Title: LPC 28:1

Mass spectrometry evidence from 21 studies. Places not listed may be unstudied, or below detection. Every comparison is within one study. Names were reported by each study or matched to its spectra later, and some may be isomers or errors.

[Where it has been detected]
- blood serum (Homo sapiens); 4 studies
- blood plasma (Homo sapiens); 2 studies
- blood serum (Rattus norvegicus); 2 studies
- blood serum (Bos taurus); 1 study
- HEK293 cells (Homo sapiens); 1 study
- urine (Homo sapiens); 1 study
- melanoma xenograft tumor (Homo sapiens with Mus musculus); 1 study
- induced pluripotent stem cells (Homo sapiens); 1 study
- pluripotent stem cells (Homo sapiens); 1 study
- definitive endoderm (Homo sapiens); 1 study
- anterior foregut endoderm (Homo sapiens); 1 study
- lung progenitor cells (Homo sapiens); 1 study
- HCT116 cells (Homo sapiens); 1 study
- superior frontal white matter (Homo sapiens); 1 study
- superior parietal grey matter (Homo sapiens); 1 study
- superior parietal white matter (Homo sapiens); 1 study
- MIA PaCa-2 cells (Homo sapiens); 1 study
- blood serum (Mus musculus); 1 study
- liver (Mus musculus); 1 study
- blood plasma (Mus musculus); 1 study
- blood serum (Oncorhynchus mykiss); 1 study
- blood plasma (Rattus norvegicus); 1 study
- liver (Rattus norvegicus); 1 study

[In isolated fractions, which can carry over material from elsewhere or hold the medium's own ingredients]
- endometrial mesenchymal stem cells, culture medium (Homo sapiens); 1 study

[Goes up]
- plasma of mice bearing A375 human melanoma xenografts; long-chain triglyceride ketogenic diet vs control diet: 1.7-fold (n=11)
- plasma of mice bearing A375 human melanoma xenografts; LCT-MCT ketogenic diet vs control diet: 1.7-fold (n=10)
- plasma of mice bearing WM3000 human melanoma xenografts; long-chain triglyceride ketogenic diet vs control diet: 1.9-fold (n=12)
- plasma of mice bearing WM3000 human melanoma xenografts; LCT-MCT ketogenic diet vs control diet: 2.1-fold (n=12); this study has 4 more such comparisons
- human HCT 116 colon carcinoma cells; outer layer of 3D spheroid vs 2D monolayer: 4.8-fold (n=4)